== Arabidopsis thaliana ARR1 (Two-component response regulator ARR1) [Q940D0] ==

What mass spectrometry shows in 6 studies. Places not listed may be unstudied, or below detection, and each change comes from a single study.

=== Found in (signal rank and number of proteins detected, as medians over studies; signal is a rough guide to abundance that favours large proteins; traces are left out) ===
seedling | #2700 of 5400 (2 studies, 2400 to 3000)

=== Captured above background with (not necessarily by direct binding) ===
streptavidin pull-downs from biotin-treated 7-day-old Arabidopsis thaliana seedlings | GBPL3-TurboID-3HA pull-down vs wild-type control pull-down | quantified only in GBPL3 bait (n=2)
streptavidin pull-downs from 10-day-old Arabidopsis thaliana seedlings | ACINUSΔRSB-TurboID vs TurboID-YFP control | quantified only in ACINUS ΔRSB-TurboID (n=3)
streptavidin pull-downs from Arabidopsis thaliana seedlings expressing RGA-TurboID vs streptavidin pull-downs from Arabidopsis thaliana seedlings expressing GFP-TurboID | RGA-TurboID pull-down vs GFP-TurboID control | 12-fold (n=3)
GFP-trap pull-downs from nuclei of Arabidopsis thaliana shoot tissue | CHR4 pull-down vs YFP alone | 26-fold (n=3)